Title: Mus musculus Igsf3 Immunoglobulin superfamily member 3

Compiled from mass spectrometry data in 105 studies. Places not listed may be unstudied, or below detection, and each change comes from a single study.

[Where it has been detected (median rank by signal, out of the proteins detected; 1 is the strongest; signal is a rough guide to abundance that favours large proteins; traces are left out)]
- pancreatic cancer cells | no. 1000 of 7100 (1 study)
- CGR8 cells | no. 1000 of 6000 (1 study)
- cortical neurons (Mus musculus with West Nile virus) | no. 1200 of 4800 (1 study)
- cultured hippocampal neurons | no. 1300 of 4400 (1 study)
- primary neurons | no. 1900 of 9200 (1 study)
- embryonic cerebral cortex | no. 1600 of 6200 (2 studies, 1200 to 2000)
- lung fibroblasts | no. 1800 of 7100 (1 study)
- cortical neurons | no. 1600 of 4900 (7 studies, 650 to 2000)
- IMG microglial cells | no. 2100 of 8100 (1 study)
- embryo head | no. 2100 of 7400 (1 study)
- MII oocytes | no. 1800 of 5200 (2 studies, 1600 to 1900)
- brain | no. 2100 of 6600 (8 studies, middle half 1800 to 4700)
- cardiac outflow tract | no. 2100 of 6200 (1 study)
- full-grown oocytes | no. 1500 of 3200 (2 studies, 1300 to 1700)
- cortical thymic epithelial cells | no. 1500 of 2900 (1 study)
- late 2-cell embryo | no. 2100 of 5200 (2 studies, 2000 to 2100)
- late 1-cell embryo | no. 2100 of 5200 (2 studies, 2000 to 2200)
- nucleus pulposus | no. 1900 of 4300 (1 study)
- olfactory bulb | no. 2200 of 5200 (2 studies, 1400 to 2900)
- thymus | no. 2700 of 8000 (1 study)
- cortico-hippocampal neurons | no. 2000 of 3800 (1 study)
- RAW264.7 cells | no. 1700 of 2800 (1 study)
- cortical cultures | no. 2100 of 4200 (1 study)
- hippocampal neurons | no. 2900 of 7300 (2 studies, 2300 to 3600)
- oocytes | no. 2100 of 3600 (3 studies, 340 to 2100)
- intestine | no. 1800 of 2600 (1 study)
- cortical cultures (Mus musculus with Human alphaherpesvirus 1) | no. 2300 of 4100 (1 study)
- T cells | no. 3100 of 7400 (1 study)
- retina | no. 3300 of 7500 (2 studies, 2700 to 3800)
- intestinal epithelial cells | no. 3300 of 7300 (1 study)
- thoracic aorta | no. 3600 of 7900 (1 study)
- cerebellum | no. 2800 of 4700 (2 studies, 1700 to 4000)
- MH22a cells | no. 3400 of 6300 (1 study)
- hippocampus | no. 3600 of 7000 (6 studies, 1500 to 5000)
- pancreatic epithelial cells | no. 3200 of 5400 (1 study)
- pluripotent stem cells | no. 3600 of 7000 (1 study)
- posterior presomitic mesoderm | no. 3700 of 7400 (1 study)
- dentate gyrus | no. 3200 of 4700 (1 study)
- left atrium | no. 3400 of 5500 (1 study)
- striatum | no. 4500 of 8800 (1 study)
- colon epithelial cells | no. 4200 of 7300 (2 studies, 3700 to 4700)
- mini-oocytes | no. 3900 of 6000 (1 study)
- anterior presomitic mesoderm | no. 4400 of 7500 (1 study)
- cerebral cortex | no. 4300 of 7000 (5 studies, 1300 to 4500)
- jejunum | no. 4400 of 7600 (2 studies, 2800 to 6100)
- embryonic stem cells | no. 4100 of 6500 (2 studies, 2800 to 5500)
- kidney glomerulus | no. 4800 of 8800 (1 study)
- sciatic nerve | no. 4500 of 7200 (3 studies, 3700 to 5000)
- small intestine | no. 4500 of 6900 (1 study)
- somites | no. 4700 of 7500 (1 study)
- NSC-34 cells | no. 4400 of 6300 (1 study)
- embryonic fibroblasts | no. 4600 of 6900 (5 studies, 1700 to 4800)
- cortex | no. 4600 of 6700 (1 study)
- dorsal root ganglion | no. 5000 of 7900 (3 studies, 3100 to 6100)
- spinal cord | no. 4700 of 6900 (1 study)
- fibroblasts | no. 5200 of 7900 (1 study)
- large intestine | no. 5100 of 7300 (1 study)
- kidney | no. 6100 of 11000 (1 study)
- liver | no. 6400 of 11000 (1 study)

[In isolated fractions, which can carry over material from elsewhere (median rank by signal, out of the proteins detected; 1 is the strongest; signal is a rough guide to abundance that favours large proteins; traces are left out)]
- embryonic stem cells, cell surface | no. 120 of 1000 (1 study)
- B16-F1R2 cells, extracellular vesicles | no. 180 of 1500 (1 study)
- B16-F1 cells, extracellular vesicles | no. 190 of 1500 (1 study)
- frontal cortex, synaptosomes | no. 390 of 3100 (1 study)
- B16-F10 cells, extracellular vesicles | no. 270 of 1400 (2 studies, 190 to 350)
- lung, extracellular vesicles | no. 430 of 2600 (1 study)
- brain, extracellular vesicles | no. 1000 of 3700 (1 study)

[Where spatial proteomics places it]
- plasma membrane | cortical neurons, E14TG2a cells

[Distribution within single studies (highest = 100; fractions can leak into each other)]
- MII oocytes 100, late 2-cell embryo 80, late 1-cell embryo 79, 4-cell embryo 74, down to blastocyst 35
- dorsal spinal cord 100, sciatic nerve 46, dorsal root ganglion 40, paw skin 27
- olfactory bulb 100, tectum 43, hippocampus 28, frontal cortex 28, down to striatum 26
- fractions of 4T1 cells: small extracellular vesicles 100, motile vesicles 28, large extracellular vesicles 17, 2800 g pellet 15, down to blebbisomes 6

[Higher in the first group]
- Zbed6 knockout vs wild type [C2C12 mouse myoblast cells]: 1.7×
- 2i + LIF medium vs serum + LIF medium [46C mouse embryonic stem cells]: 2.1× (n=2)
- wild-type LSD1 rescue vs Lsd1 knockout [mouse CCE embryonic stem cells]: 1.3× (n=4)
- Slc6a6 (TauT) knockout vs wild type [Lin-negative leukemia stem cells sorted from spleens of leukemic mice]: 2.7× (n=5)
- E15.5 vs E14 [neocortex lysate of CD-1 mice]: 9.9× (n=3)
- postnatal day 15 vs day 10 [oocytes isolated from mouse ovaries]: 2.1× (n=6)
- cerulein-induced acute pancreatitis vs sham [pancreas of mice]: quantified only in AP (n=6)

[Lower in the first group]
- blastocyst vs full-grown oocyte [blastocysts from C57BL/6J female x PWK/PhJ male mice, cultured in vitro from 8-cell embryos vs full-grown oocytes of C57BL/6J female mice]: quantified only in Full-grown oocyte (n=2)
- 4 weeks vs 1 week of age [brain of C57BL/6J mice]: 6.1× (n=9)
- interferon gamma vs untreated [cultured Kras-driven mouse cancer cells (PMXS vector control line)]: 1.4× (n=3)
- Lsd1 knockout vs wild type [mouse CCE embryonic stem cells]: 1.3× (n=4)
- tirapazamine-resistant subline (kept in 5 µM tirapazamine) vs parental line [mouse MH22a hepatoma cells]: 1.3× (n=3)
- 4F mini-oocytes (day 21) vs in vivo fully grown oocytes [oocyte-like cells (mini-oocytes) induced in culture from mouse embryonic stem cells vs fully grown oocytes collected from ovaries of mice]: 6.1× (n=3)
- 8F mini-oocytes (day 21) vs in vivo fully grown oocytes [oocyte-like cells (mini-oocytes) induced in culture from mouse embryonic stem cells vs fully grown oocytes collected from ovaries of mice]: 4.8× (n=3)

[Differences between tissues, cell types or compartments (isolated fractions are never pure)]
- big EVs vs small EVs [Mus musculus 4T1 cells]: quantified only in small EVs (n=3)
- MoVes vs small EVs [extracellular vesicles from mouse 4T1 breast cancer cells]: 3.1× lower (n=3)
- brain capillary fraction vs whole brain lysate [Mus musculus]: 3.2× lower (n=4)
- dorsal spinal cord vs dorsal root ganglia [Mus musculus]: 2.5× higher (n=6)
- kidney vs brain [Mus musculus]: 1.4× lower (n=2)
- liver vs brain [Mus musculus]: 1.6× lower (n=2)
- exosomes vs parental cell lysate [Mus musculus T-cell blasts]: quantified only in CD4 exosomes (n=3)
- exosomes vs parental cell lysate [Mus musculus T-cell blasts]: quantified only in CD8 exosomes (n=3)